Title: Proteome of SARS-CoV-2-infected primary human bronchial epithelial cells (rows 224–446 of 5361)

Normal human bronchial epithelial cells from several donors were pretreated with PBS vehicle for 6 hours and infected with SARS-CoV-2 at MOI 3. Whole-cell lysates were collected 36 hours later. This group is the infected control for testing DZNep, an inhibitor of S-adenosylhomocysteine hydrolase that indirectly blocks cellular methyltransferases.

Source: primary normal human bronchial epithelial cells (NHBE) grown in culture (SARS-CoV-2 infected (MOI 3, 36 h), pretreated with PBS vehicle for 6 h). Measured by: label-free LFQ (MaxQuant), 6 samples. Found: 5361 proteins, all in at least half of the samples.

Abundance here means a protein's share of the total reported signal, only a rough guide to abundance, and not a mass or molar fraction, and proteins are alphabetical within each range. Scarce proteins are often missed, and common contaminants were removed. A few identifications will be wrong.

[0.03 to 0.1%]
ACO2
ACTR1A
ACTR2
AKR1C1
ANXA11
ANXA4
ANXA6
ANXA8
ARCN1
ARF1/ARF3
ARHGAP1
ARPC1B
ATIC
ATL3
ATP2A2
ATP6V1A
BAG3
BLVRB
C6orf132
CALU
CAND1
CAPG
CAPN1
CAPN2
CAPNS1
CAPZA1
CAPZB
CAV1
CAVIN1
CCT4
CCT5
CD44
CD59
CDC42
CKMT1A
CLIC3
CLIC4
CLTB
CNDP2
CNN2
COPA
COPB1
CRABP2
CS
CTNNB1
CTSC
CYB5R1
CYB5R3
DARS1
DBI
DBNL
DCTN1
DCTN2
DDX39B
DDX3X
DDX5
DPYSL2
DSG3
DSTN
DYNLL1
ECM1
EEA1
EHD1
EIF3C/EIF3CL
EPRS1
ESYT1
ETHE1
FABP5
FAM83H
FKBP4
G6PD
GARS1
GCN1
GFPT1
GLUD1/GLUD2
GNAI2
GNB1
GPRC5A
GSTO1
HADHA
HDGF
HDLBP
HMGB1/HMGB1P1
HMGCS1
HMOX2
HNRNPC
HNRNPD
HNRNPL
HSPA4
HSPA9
HSPH1
HYOU1
IDH1
ILF3
IMMT
IMUP
ITGA2
ITGA6
ITGB1
JPT2
KARS1
KIF5B
KTN1
LAD1
LGALS3
LMO7
LRPPRC
LRRFIP1
LTA4H
MAPK1
MARCKS
MATR3
MIF
MISP
MYO1B
MYO6
NCCRP1
NMES1
NONO
NUDC
OCIAD2
OTUB1
PA2G4
PALLD
PARK7
PC
PDLIM7
PDXK
PEBP1
PFKM
PFKP
PKP1
PKP3
PLIN3
PLOD2
PNP
PPA1
PPIB
PPP1CB
PRDX2
PRDX6
PREP
PRKCSH
PSMA1
PSMA5
PSMB1
PSMC4
PSMD1
PSMD11
PSMD7
RAB11B
RACK1
RARS1
RHOC
RNH1
RPL12
RPL13
RPL19
RPL23A
RPL26
RPL27
RPL4
RPL6
RPL7
RPL7A
RPLP0/RPLP0P6
RPLP1
RPN1
RPN2
RPS12
RPS13
RPS19
RPS2
RPS20
RPS23
RPS3
RPS5
RPS7
RPS8
RPS9
S from Severe acute respiratory syndrome coronavirus 2
S100A14
SARG
SCEL
SEC31A
SEPTIN2
SFPQ
SHMT2
SLC25A5
SNAP23
SND1
SOD2
SRCAP
SYNCRIP
TALDO1
TCP1
TGM2
THBS1
TJP2
TMOD3
TMSB4X
TRIM16
TRIM29
TUBA1C
TUBB2B
TUFM
TXNDC17
UBA6
UBE2L3/UBE2L5
UGP2
VAPA
VARS1
VASP
VDAC2
VPS35
VPS4B
WARS1
XRCC5
XRCC6
YBX1
YBX3
YWHAB
YWHAQ